Streptomyces rimosus mycelial proteome: late stationary phase versus late exponential phase

Streptomyces rimosus, an industrial source of the antibiotic oxytetracycline, was grown in submerged culture in a production medium. Mycelium from the late stationary phase (about 85 h), when pellets fragment, was compared with mycelium from the late exponential phase (about 35 h), when growth slows. The samples were labelled with different dimethyl tags and measured together.

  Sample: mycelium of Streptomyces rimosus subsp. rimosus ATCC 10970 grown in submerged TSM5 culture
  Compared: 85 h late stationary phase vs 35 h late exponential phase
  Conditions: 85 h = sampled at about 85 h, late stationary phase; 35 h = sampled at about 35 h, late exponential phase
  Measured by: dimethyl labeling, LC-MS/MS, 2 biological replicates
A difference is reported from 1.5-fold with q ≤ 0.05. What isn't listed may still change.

Of 1722 proteins compared, 196 were higher and 146 lower in “85 h” than in “35 h”.

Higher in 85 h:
  CP048262.1_prot_QST86555.1_31 SfnB family sulfur acquisition oxidoreductase  670x
  sfnG dimethyl sulfone monooxygenase SfnG  78x
  CP048262.1_prot_QST86576.1_58 SDR family oxidoreductase  46x
  CP048262.1_prot_QST86578.1_60 amino acid adenylation domain-containing protein  27x
  CP048261.1_prot_QST85254.1_7625 YncE family protein  25x
  CP048262.1_prot_QST86566.1_44 M28 family peptidase  23x
  thiC phosphomethylpyrimidine synthase ThiC  22x
  CP048261.1_prot_QST84231.1_6377 ABC transporter substrate-binding protein  21x
  CP048262.1_prot_QST86577.1_59 NAD(P)-binding protein  17x
  CP048261.1_prot_QST82858.1_4773 bifunctional metallophosphatase/5-nucleotidase  17x
  CP048261.1_prot_QST82907.1_4830 MoaD/ThiS family protein  17x
  CP048261.1_prot_QST85382.1_7785 hypothetical protein  17x
  CP048261.1_prot_QST81410.1_3101 DJ-1/PfpI family protein  15x
  CP048261.1_prot_QST82906.1_4829 threonine synthase  14x
  CP048261.1_prot_QST79521.1_885 SDR family oxidoreductase  13x
  CP048261.1_prot_QST84035.1_6143 2OG-Fe dioxygenase family protein  13x
  CP048261.1_prot_QST84511.1_6698 SDR family oxidoreductase  12x
  CP048261.1_prot_QST84298.1_6455 PRC-barrel domain containing protein  12x
  CP048261.1_prot_QST86469.1_7535 methyltransferase  12x
  CP048261.1_prot_QST80675.1_2234 DsbA family protein  12x
  CP048261.1_prot_QST82702.1_4598 methyltransferase domain-containing protein  12x
  CP048261.1_prot_QST80589.1_2129 aminotransferase class V-fold PLP-dependent enzyme  11x
  CP048262.1_prot_QST86559.1_36 M1 family peptidase  11x
  CP048262.1_prot_QST86573.1_55 TetR family transcriptional regulator  11x
  CP048261.1_prot_QST82253.1_4079 UDP-glucose/GDP-mannose dehydrogenase family protein  11x
  CP048261.1_prot_QST85251.1_7622 iron-siderophore ABC transporter substrate-binding protein  11x
  CP048261.1_prot_QST84465.1_6642 mandelate racemase  10x
  CP048261.1_prot_QST84224.1_6370 CocE/NonD family hydrolase  9.7x
  CP048261.1_prot_QST84713.1_6949 NADP-dependent succinic semialdehyde dehydrogenase  9.7x
  CP048261.1_prot_QST83790.1_5853 thiamine ABC transporter substrate-binding protein  9.3x
  CP048261.1_prot_QST79520.1_884 NAD(P)H-dependent oxidoreductase  9.3x
  CP048261.1_prot_QST85442.1_7865 DUF4073 domain-containing protein  9.2x
  CP048261.1_prot_QST84473.1_6653 monooxygenase  8.8x
  CP048261.1_prot_QST85779.1_1870 endonuclease/exonuclease/phosphatase  8.7x
  CP048261.1_prot_QST83243.1_5224 catalase  8.6x
  CP048261.1_prot_QST80083.1_1536 hypothetical protein  8.4x
  CP048261.1_prot_QST81496.1_3204 SGNH/GDSL hydrolase family protein  8.4x
  CP048261.1_prot_QST84754.1_6996 dodecin family protein  8.4x
  CP048261.1_prot_QST80520.1_2051 alkaline phosphatase  8.3x
  CP048261.1_prot_QST80324.1_1821 prolyl oligopeptidase family serine peptidase  8.2x
  CP048261.1_prot_QST80039.1_1489 haloacid dehalogenase-like hydrolase  8x
  CP048261.1_prot_QST83582.1_5614 catalase  7.7x
  CP048261.1_prot_QST79429.1_776 alkaline phosphatase  7.6x
  CP048261.1_prot_QST84264.1_6415 glutathione-dependent formaldehyde dehydrogenase  7.5x
  CP048261.1_prot_QST84776.1_7018 transketolase  7.3x
  CP048261.1_prot_QST79500.1_861 cysteine hydrolase  7.1x
  CP048261.1_prot_QST81222.1_2888 NAD-dependent malic enzyme  7x
  CP048261.1_prot_QST84550.1_6752 aldehyde dehydrogenase family protein  6.9x
  CP048261.1_prot_QST85381.1_7784 LLM class F420-dependent oxidoreductase  6.8x
  CP048261.1_prot_QST83692.1_5741 3-isopropylmalate dehydrogenase  6.7x
  CP048261.1_prot_QST84217.1_6360 glycosyltransferase  6.6x
  msrA peptide-methionine (S)-S-oxide reductase MsrA  6.6x
  CP048261.1_prot_QST79503.1_865 hypothetical protein  6.5x
  CP048261.1_prot_QST85173.1_7534 AMP-binding protein  6.4x
  CP048261.1_prot_QST79499.1_860 ornithine decarboxylase  6.2x
  CP048261.1_prot_QST82838.1_4750 sulfurtransferase  6x
  CP048261.1_prot_QST81152.1_2799 xanthine dehydrogenase family protein subunit M  6x
  CP048261.1_prot_QST80559.1_2094 thiazole synthase  6x
  CP048261.1_prot_QST84032.1_6140 iron-containing redox enzyme family protein  5.9x
  CP048261.1_prot_QST85161.1_7522 methyltransferase  5.8x
  CP048261.1_prot_QST84223.1_6369 ATP-grasp domain-containing protein  5.8x
  CP048262.1_prot_QST86696.1_204 hypothetical protein  5.8x
  CP048262.1_prot_QST86572.1_54 MFS transporter  5.6x
  CP048261.1_prot_QST79523.1_887 hypothetical protein  5.6x
  CP048261.1_prot_QST84460.1_6635 NADP-dependent oxidoreductase  5.6x
  CP048261.1_prot_QST84043.1_6152 2,3-dihydro-2,3-dihydroxybenzoate dehydrogenase  5.6x
  CP048261.1_prot_QST79585.1_962 catalase  5.6x
  CP048261.1_prot_QST85953.1_3291 peptidase S41  5.5x
  CP048261.1_prot_QST84263.1_6414 SDR family oxidoreductase  5.4x
  CP048261.1_prot_QST84265.1_6416 LLM class F420-dependent oxidoreductase  5.4x
  CP048261.1_prot_QST80050.1_1502 siderophore-interacting protein  5.3x
  CP048261.1_prot_QST82277.1_4106 2-oxo acid dehydrogenase subunit E2  5.3x
  CP048261.1_prot_QST79083.1_369 SRPBCC family protein  5.2x
  CP048261.1_prot_QST79522.1_886 SDR family oxidoreductase  5.2x
  CP048261.1_prot_QST80908.1_2501 hypothetical protein  5.2x
  CP048261.1_prot_QST84775.1_7017 NAD(P)/FAD-dependent oxidoreductase  5.1x
  CP048261.1_prot_QST85162.1_7523 hypothetical protein  5.1x
  CP048261.1_prot_QST80202.1_1684 DUF1684 domain-containing protein  5x
  CP048261.1_prot_QST85719.1_1416 bifunctional metallophosphatase/5-nucleotidase  5x
  CP048261.1_prot_QST81195.1_2854 CoA-acylating methylmalonate-semialdehyde dehydrogenase  5x
  CP048261.1_prot_5154 ATP-binding cassette domain-containing protein  4.9x
  CP048261.1_prot_QST84486.1_6669 4a-hydroxytetrahydrobiopterin dehydratase  4.8x
  CP048261.1_prot_QST84261.1_6412 thiamine pyrophosphate-requiring protein  4.8x
  CP048261.1_prot_QST82002.1_3784 hypothetical protein  4.8x
  CP048261.1_prot_QST84300.1_6457 AMP-binding protein  4.7x
  wrbA NAD(P)H:quinone oxidoreductase  4.6x
  CP048261.1_prot_QST85123.1_7473 GAF and ANTAR domain-containing protein  4.4x
  dhaL dihydroxyacetone kinase subunit L  4.3x
  CP048261.1_prot_QST85000.1_7299 hypothetical protein  4.2x
  sbnB 2,3-diaminopropionate biosynthesis protein SbnB  4.1x
  CP048261.1_prot_QST83374.1_5373 catalase  4.1x
  CP048261.1_prot_QST84051.1_6160 SDR family oxidoreductase  4.1x
  CP048261.1_prot_QST79600.1_984 GNAT family N-acetyltransferase  4.1x
  CP048261.1_prot_6320 indole-3-glycerol phosphate synthase  4x
  CP048261.1_prot_QST82218.1_4040 ATP-dependent DNA ligase  4x
  CP048261.1_prot_QST86316.1_6362 SDR family oxidoreductase  4x
  CP048261.1_prot_QST81327.1_3009 cysteine synthase  4x
  CP048261.1_prot_QST84237.1_6383 nitrite/sulfite reductase  4x
  CP048261.1_prot_QST80287.1_1783 histidine phosphatase family protein  3.9x
  CP048261.1_prot_QST83598.1_5632 aldo/keto reductase  3.9x
  CP048261.1_prot_QST80322.1_1819 glyoxalase  3.9x
  CP048261.1_prot_QST86422.1_7190 DNA alkylation repair protein  3.8x
  CP048261.1_prot_QST84900.1_7172 DNA polymerase domain-containing protein  3.8x
  clpB ATP-dependent chaperone ClpB  3.8x
  CP048261.1_prot_QST80974.1_2587 pyridoxal-phosphate dependent enzyme  3.8x
  CP048261.1_prot_QST84232.1_6378 sulfate adenylyltransferase  3.7x
  CP048261.1_prot_QST81326.1_3008 MBL fold metallo-hydrolase  3.7x
  CP048261.1_prot_QST80262.1_1754 ABC transporter substrate-binding protein  3.6x
  CP048261.1_prot_QST79498.1_859 molybdopterin-dependent oxidoreductase  3.6x
  CP048261.1_prot_QST81199.1_2859 TIM barrel protein  3.6x
  CP048261.1_prot_QST79941.1_1379 hypothetical protein  3.6x
  leuC 3-isopropylmalate dehydratase large subunit  3.5x
  CP048261.1_prot_QST84389.1_6557 FAD-dependent oxidoreductase  3.5x
  CP048261.1_prot_QST85158.1_7519 SAM-dependent methyltransferase  3.5x
  CP048261.1_prot_QST83827.1_5895 acyl-CoA dehydrogenase  3.5x
  CP048261.1_prot_QST81836.1_3596 glycerol-3-phosphate dehydrogenase/oxidase  3.4x
  CP048261.1_prot_QST84038.1_6146 ABC transporter substrate-binding protein  3.4x
  CP048261.1_prot_QST84262.1_6413 HAD family hydrolase  3.4x
  CP048261.1_prot_QST79586.1_963 hypothetical protein  3.4x
  CP048261.1_prot_QST83255.1_5239 ROK family protein  3.4x
  CP048261.1_prot_QST84799.1_7041 NAD(P)/FAD-dependent oxidoreductase  3.4x
  CP048261.1_prot_QST83074.1_5024 carboxymuconolactone decarboxylase family protein  3.4x
  CP048261.1_prot_QST80166.1_1636 homogentisate 1,2-dioxygenase  3.3x
  dhaK dihydroxyacetone kinase subunit DhaK  3.3x
  CP048261.1_prot_QST86165.1_5155 ABC transporter permease  3.3x
  CP048261.1_prot_QST79974.1_1414 glycerophosphodiester phosphodiesterase  3.3x
  CP048261.1_prot_QST84864.1_7123 acyl-CoA thioesterase II  3.3x
  CP048261.1_prot_QST80313.1_1810 hypothetical protein  3.2x
  paaN phenylacetic acid degradation protein PaaN  3.2x
  cysD sulfate adenylyltransferase subunit CysD  3.2x
  CP048261.1_prot_QST85910.1_2877 sugar phosphate isomerase/epimerase  3.2x
  CP048261.1_prot_QST80317.1_1814 hypothetical protein  3.2x
  leuD 3-isopropylmalate dehydratase small subunit  3.2x
  CP048261.1_prot_QST84405.1_6574 NAD(P)/FAD-dependent oxidoreductase  3.1x
  CP048261.1_prot_QST84423.1_6594 acyl-CoA dehydrogenase  3.1x
  CP048261.1_prot_QST80949.1_2555 organic hydroperoxide resistance protein  3x
  CP048261.1_prot_QST84193.1_6329 type 1 glutamine amidotransferase  3x
  CP048261.1_prot_QST83697.1_5747 citramalate synthase  3x
  CP048261.1_prot_QST85253.1_7624 non-ribosomal peptide synthetase  3x
  CP048261.1_prot_QST81432.1_3128 mannose-6-phosphate isomerase  3x
  CP048261.1_prot_QST78968.1_229 amino acid adenylation domain-containing protein  3x
  CP048261.1_prot_QST80244.1_1733 NUDIX hydrolase  2.9x
  iolD 3D-(3,5/4)-trihydroxycyclohexane-1,2-dione acylhydrolase (decyclizing)  2.9x
  CP048261.1_prot_QST86510.1_7842 nitroreductase family deazaflavin-dependent oxidoreductase  2.8x
  CP048261.1_prot_QST84170.1_6300 thiolase family protein  2.8x
  arc proteasome ATPase  2.8x
  CP048261.1_prot_QST80673.1_2232 bifunctional  2.8x
  CP048261.1_prot_QST83246.1_5228 class II fumarate hydratase  2.8x
  CP048261.1_prot_QST80614.1_2157 bifunctional adenosylcobinamide kinase/adenosylcobinamide-phosphate guanylyltransferase  2.8x
  alc allantoicase  2.8x
  CP048261.1_prot_QST82282.1_4111 3-hydroxyacyl-CoA dehydrogenase  2.8x
  metH methionine synthase  2.7x
  ilvN acetolactate synthase small subunit  2.7x
  CP048261.1_prot_QST85666.1_960 VOC family protein  2.7x
  CP048261.1_prot_QST80389.1_1898 glucose-6-phosphate dehydrogenase  2.7x
  CP048261.1_prot_QST82375.1_4218 cystathionine gamma-lyase  2.7x
  CP048261.1_prot_QST80878.1_2467 hypothetical protein  2.7x
  CP048261.1_prot_QST82073.1_3868 aldo/keto reductase  2.6x
  CP048261.1_prot_QST82714.1_4611 zinc-dependent metalloprotease  2.6x
  CP048261.1_prot_QST81981.1_3757 hypothetical protein  2.6x
  CP048261.1_prot_QST84398.1_6567 TIGR03842 family LLM class F420-dependent oxidoreductase  2.6x
  CP048261.1_prot_QST78977.1_239 glycine amidinotransferase  2.6x
  CP048261.1_prot_QST81343.1_3028 NAD(P)/FAD-dependent oxidoreductase  2.6x
  pdxH pyridoxamine 5-phosphate oxidase  2.6x
  CP048261.1_prot_QST86018.1_3819 beta-phosphoglucomutase family hydrolase  2.6x
  CP048262.1_prot_QST86593.1_82 hypothetical protein  2.5x
  CP048261.1_prot_QST86473.1_7565 FAD-binding protein  2.5x
  CP048261.1_prot_QST80674.1_2233 glutamine synthetase  2.5x
  CP048261.1_prot_QST83657.1_5700 aldo/keto reductase  2.5x
  iolB 5-deoxy-glucuronate isomerase  2.5x
  CP048261.1_prot_QST81867.1_3631 bifunctional ADP-dependent NAD(P)H-hydrate dehydratase/NAD(P)H-hydrate epimerase  2.5x
  CP048261.1_prot_QST82904.1_4827 trehalose-6-phosphate synthase  2.4x
  CP048261.1_prot_QST81980.1_3756 Uma2 family endonuclease  2.4x
  CP048261.1_prot_QST81345.1_3030 FAD-binding protein  2.4x
  proC pyrroline-5-carboxylate reductase  2.3x
  CP048261.1_prot_QST82971.1_4904 citrate synthase 2  2.3x
  CP048261.1_prot_QST83889.1_5962 PPOX class F420-dependent oxidoreductase  2.3x
  CP048261.1_prot_QST80276.1_1768 SPFH/Band 7/PHB domain protein  2.3x
  CP048261.1_prot_QST84825.1_7071 2-hydroxyacid dehydrogenase  2.3x
  CP048261.1_prot_QST80246.1_1735 glycoside hydrolase family 15 protein  2.3x
  CP048261.1_prot_QST80154.1_1619 amidase  2.3x
  pgl 6-phosphogluconolactonase  2.3x
  CP048261.1_prot_QST84908.1_7181 lactonase family protein  2.3x
  CP048261.1_prot_QST82029.1_3818 glycoside hydrolase family 65 protein  2.3x
  tal transaldolase  2.2x
  opcA glucose-6-phosphate dehydrogenase assembly protein OpcA  2.2x
  CP048261.1_prot_QST80491.1_2019 TIGR03085 family protein  2.2x
  CP048261.1_prot_QST80989.1_2605 hemerythrin domain-containing protein  2.2x
  CP048261.1_prot_QST83148.1_5114 gamma-glutamylcyclotransferase  2.2x
  manA mannose-6-phosphate isomerase, class I  2.2x
  CP048261.1_prot_QST83191.1_5162 thioredoxin domain-containing protein  2.2x
  CP048261.1_prot_QST80416.1_1928 maleylpyruvate isomerase family mycothiol-dependent enzyme  2.2x
  corA magnesium/cobalt transporter CorA  2.2x
  CP048261.1_prot_QST85667.1_968 alpha/beta hydrolase  2.1x
  CP048261.1_prot_QST80950.1_2556 NADP-dependent oxidoreductase  2.1x
  mfd transcription-repair coupling factor  2.1x

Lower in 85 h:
  rpsT 30S ribosomal protein S20  30x
  rplX 50S ribosomal protein L24  18x
  rplD 50S ribosomal protein L4  17x
  CP048261.1_prot_QST80988.1_2604 general stress protein  13x
  rpmI 50S ribosomal protein L35  13x
  CP048261.1_prot_QST86338.1_6540 hemin transporter  11x
  rpmA 50S ribosomal protein L27  11x
  rpmB 50S ribosomal protein L28  10x
  pflB formate C-acetyltransferase  10x
  rpsQ 30S ribosomal protein S17  9.4x
  rpsK 30S ribosomal protein S11  7.8x
  rplU 50S ribosomal protein L21  7.8x
  rplC 50S ribosomal protein L3  7.4x
  CP048261.1_prot_QST83688.1_5737 proline dehydrogenase  7.3x
  rpsJ 30S ribosomal protein S10  7.2x
  CP048261.1_prot_QST81569.1_3282 hypothetical protein  7.1x
  hemG protoporphyrinogen oxidase  6.9x
  rpmG 50S ribosomal protein L33  6.8x
  CP048261.1_prot_QST82315.1_4152 DUF3566 domain-containing protein  6.6x
  ectA diaminobutyrate acetyltransferase  6.5x
  CP048261.1_prot_QST79845.1_1270 hypothetical protein  6.4x
  CP048261.1_prot_QST83231.1_5212 peroxiredoxin  6.2x
  CP048261.1_prot_QST80464.1_1988 hypothetical protein  6x
  CP048261.1_prot_QST81999.1_3780 PLDc_N domain-containing protein  6x
  ectB diaminobutyrate--2-oxoglutarate transaminase  5.9x
  CP048261.1_prot_QST82827.1_4738 asparaginase  5.9x
  CP048261.1_prot_QST85919.1_2953 peptidase  5.9x
  CP048261.1_prot_QST81997.1_3778 4-hydroxybenzoate octaprenyltransferase  5.8x
  CP048261.1_prot_QST83133.1_5094 adenosine deaminase  5.7x
  CP048261.1_prot_QST83909.1_5987 cold-shock protein  5.7x
  CP048261.1_prot_QST83849.1_5918 WXG100 family type VII secretion target  5.7x
  CP048261.1_prot_QST79873.1_1301 NAD(P)-binding protein  5.6x
  CP048261.1_prot_QST86000.1_3688 hypothetical protein  5.6x
  rplW 50S ribosomal protein L23  5.6x
  CP048261.1_prot_2834 sensor histidine kinase  5.5x
  CP048261.1_prot_QST83850.1_5919 WXG100 family type VII secretion target  5.5x
  rplL 50S ribosomal protein L7/L12  5.5x
  CP048261.1_prot_QST82936.1_4863 DUF3027 domain-containing protein  5.5x
  CP048261.1_prot_QST80882.1_2471 HAD-IA family hydrolase  5.5x
  CP048261.1_prot_QST83486.1_5507 cytochrome P450  5.5x
  ald alanine dehydrogenase  5.4x
  hemC hydroxymethylbilane synthase  5.3x
  CP048261.1_prot_QST79473.1_830 nitrate reductase subunit alpha  5.3x
  CP048261.1_prot_QST84392.1_6561 cold-shock protein  5.1x
  narH nitrate reductase subunit beta  5x
  CP048261.1_prot_QST80927.1_2524 MFS transporter  5x
  CP048261.1_prot_QST84640.1_6857 RNA-binding transcriptional accessory protein  5x
  CP048261.1_prot_QST83389.1_5390 ribonucleotide-diphosphate reductase subunit beta  4.9x
  CP048261.1_prot_QST80075.1_1528 ABC transporter substrate-binding protein  4.8x
  CP048261.1_prot_QST80048.1_1499 ABC transporter permease subunit  4.8x
  CP048261.1_prot_QST84911.1_7184 DUF2510 domain-containing protein  4.8x
  CP048261.1_prot_QST80049.1_1500 glycine betaine/L-proline ABC transporter ATP-binding protein  4.7x
  CP048261.1_prot_QST84798.1_7040 terpene synthase  4.7x
  nirD nitrite reductase small subunit NirD  4.7x
  CP048261.1_prot_QST80623.1_2169 leucyl aminopeptidase  4.6x
  rplJ 50S ribosomal protein L10  4.5x
  CP048261.1_prot_QST82100.1_3902 DUF3073 domain-containing protein  4.5x
  rplR 50S ribosomal protein L18  4.5x
  CP048261.1_prot_QST86119.1_4766 helix-turn-helix domain-containing protein  4.4x
  CP048261.1_prot_QST79994.1_1435 N-acetyl-gamma-glutamyl-phosphate reductase  4.4x
  argG argininosuccinate synthase  4.4x
  whiA DNA-binding protein WhiA  4.3x
  CP048261.1_prot_QST83869.1_5942 insulinase family protein  4.3x
  CP048261.1_prot_QST79970.1_1410 HAD family hydrolase  4.2x
  CP048261.1_prot_QST82393.1_4240 LLM class flavin-dependent oxidoreductase  4.1x
  CP048261.1_prot_QST82330.1_4167 ParB/RepB/Spo0J family partition protein  4.1x
  narI respiratory nitrate reductase subunit gamma  4.1x
  CP048261.1_prot_1570 helix-turn-helix transcriptional regulator  4.1x
  glmS glutamine--fructose-6-phosphate transaminase (isomerizing)  4.1x
  CP048261.1_prot_QST80981.1_2594 adenosine deaminase  4x
  rpmH 50S ribosomal protein L34  3.9x
  CP048261.1_prot_QST82223.1_4046 VWA domain-containing protein  3.9x
  CP048261.1_prot_QST80284.1_1780 FHA domain-containing protein  3.8x
  CP048261.1_prot_QST80936.1_2538 ketoacyl-ACP synthase III  3.8x
  CP048261.1_prot_QST81235.1_2901 TetR/AcrR family transcriptional regulator  3.8x
  CP048261.1_prot_QST84142.1_6267 UDP-N-acetylglucosamine 1-carboxyvinyltransferase  3.8x
  CP048261.1_prot_QST84470.1_6648 hypothetical protein  3.8x
  CP048261.1_prot_QST86237.1_5757 roadblock/LC7 domain-containing protein  3.8x
  CP048261.1_prot_QST83540.1_5568 ATP-binding cassette domain-containing protein  3.8x
  CP048261.1_prot_QST81899.1_3664 50S ribosomal protein L29  3.8x
  argJ bifunctional glutamate N-acetyltransferase/amino-acid acetyltransferase ArgJ  3.7x
  CP048261.1_prot_QST82046.1_3837 glutamyl-tRNA reductase  3.7x
  rimO 30S ribosomal protein S12 methylthiotransferase RimO  3.7x
  rpsH 30S ribosomal protein S8  3.6x
  CP048261.1_prot_QST83198.1_5169 pyridoxal phosphate-dependent aminotransferase  3.6x
  pdxT pyridoxal 5-phosphate synthase glutaminase subunit PdxT  3.6x
  CP048261.1_prot_QST84657.1_6877 ABC transporter permease  3.6x
  rplE 50S ribosomal protein L5  3.6x
  CP048261.1_prot_QST81176.1_2831 ATP-binding protein  3.5x
  CP048261.1_prot_QST82177.1_3996 AAA family ATPase  3.5x
  CP048261.1_prot_QST83543.1_5572 hypothetical protein  3.4x
  CP048261.1_prot_QST80838.1_2421 class I SAM-dependent methyltransferase  3.4x
  CP048261.1_prot_QST82109.1_3912 ABC transporter ATP-binding protein  3.4x
  CP048261.1_prot_QST79212.1_533 ribonuclease HI  3.4x
  CP048261.1_prot_QST81837.1_3597 nucleotide sugar dehydrogenase  3.4x
  CP048261.1_prot_QST82343.1_4180 inositol-3-phosphate synthase  3.4x
  CP048261.1_prot_QST82128.1_3936 SAM-dependent DNA methyltransferase  3.3x
  rplS 50S ribosomal protein L19  3.3x
  CP048261.1_prot_QST82589.1_4468 response regulator transcription factor  3.3x
  CP048261.1_prot_QST83825.1_5892 aldehyde dehydrogenase family protein  3.3x
  CP048261.1_prot_QST82435.1_4285 serine/threonine-protein phosphatase  3.3x
  CP048261.1_prot_QST81027.1_2652 isoprenyl transferase  3.3x
  CP048261.1_prot_QST82877.1_4796 CarD family transcriptional regulator  3.3x
  alaS alanine--tRNA ligase  3.2x
  CP048261.1_prot_QST79624.1_1010 D-alanine--D-alanine ligase  3.2x
  CP048261.1_prot_QST83250.1_5234 malonic semialdehyde reductase  3.2x
  CP048261.1_prot_2951 hypothetical protein  3.1x
  CP048261.1_prot_QST84417.1_6586 NUDIX hydrolase  3.1x
  CP048261.1_prot_QST81984.1_3761 menaquinone biosynthesis protein  3.1x
  CP048261.1_prot_QST80837.1_2420 acyl-CoA dehydrogenase  3.1x
  CP048261.1_prot_QST82329.1_4166 AAA family ATPase  3.1x
  rplN 50S ribosomal protein L14  3.1x
  CP048261.1_prot_QST85539.1_7980 cytochrome P450  3.1x
  CP048261.1_prot_QST84658.1_6878 ABC transporter ATP-binding protein  3x
  CP048261.1_prot_QST79847.1_1272 GNAT family N-acetyltransferase  3x
  CP048261.1_prot_QST82044.1_3835 bifunctional uroporphyrinogen-III C-methyltransferase/uroporphyrinogen-III synthase  3x
  CP048261.1_prot_QST83853.1_5922 hypothetical protein  3x
  rlmN 23S rRNA (adenine(2503)-C(2))-methyltransferase RlmN  3x
  CP048261.1_prot_QST83333.1_5328 DUF3107 domain-containing protein  3x
  rplT 50S ribosomal protein L20  3x
  CP048261.1_prot_QST79626.1_1012 pyridoxal phosphate-dependent aminotransferase  3x
  CP048261.1_prot_QST83700.1_5750 acyl-CoA carboxylase subunit beta  3x
  CP048261.1_prot_QST82268.1_4096 pyridoxamine 5-phosphate oxidase family protein  2.9x
  recQ DNA helicase RecQ  2.9x
  CP048261.1_prot_QST82588.1_4467 flavohemoprotein  2.8x
  CP048261.1_prot_QST80840.1_2423 hypothetical protein  2.8x
  CP048261.1_prot_QST81140.1_2785 acyl-ACP desaturase  2.8x
  CP048261.1_prot_QST79969.1_1409 ATP-binding cassette domain-containing protein  2.8x
  CP048261.1_prot_QST83992.1_6084 hypothetical protein  2.8x
  CP048261.1_prot_QST83254.1_5238 4-hydroxy-3-methylbut-2-enyl diphosphate reductase  2.8x
  nadA quinolinate synthase NadA  2.7x
  dxs 1-deoxy-D-xylulose-5-phosphate synthase  2.7x
  CP048262.1_prot_QST86630.1_127 AAA family ATPase  2.7x
  recA recombinase RecA  2.7x
  CP048261.1_prot_QST82294.1_4128 FMN-dependent NADH-azoreductase  2.7x
  CP048261.1_prot_QST81463.1_3164 5-(carboxyamino)imidazole ribonucleotide synthase  2.6x
  rpsA 30S ribosomal protein S1  2.6x
  CP048261.1_prot_QST82102.1_3904 amidophosphoribosyltransferase  2.6x
  CP048261.1_prot_QST81229.1_2895 hypothetical protein  2.6x
  CP048261.1_prot_QST83733.1_5786 D-alanine--D-alanine ligase  2.6x
  CP048261.1_prot_QST81872.1_3636 phosphoglucosamine mutase  2.5x
  CP048261.1_prot_QST81459.1_3159 acyl-CoA dehydrogenase  2.5x
  argB acetylglutamate kinase  2.4x
  CP048261.1_prot_QST84661.1_6882 polyprenyl synthetase family protein  2.4x
  eccE type VII secretion protein EccE  2.4x
  CP048261.1_prot_QST83410.1_5415 GNAT family N-acetyltransferase  2.4x

Ribosomal proteins fall broadly, consistent with reduced protein synthesis in stationary phase, and the ectoine synthesis enzymes EctA and EctB also decrease. Among the strongest increases are sulfur-acquisition enzymes (SfnB, SfnG) and several proteins encoded on the giant linear plasmid, including an amino acid adenylation domain protein, peptidases, oxidoreductases and a TetR family regulator. Very large fold changes here reflect proteins that are barely detectable at the earlier time point.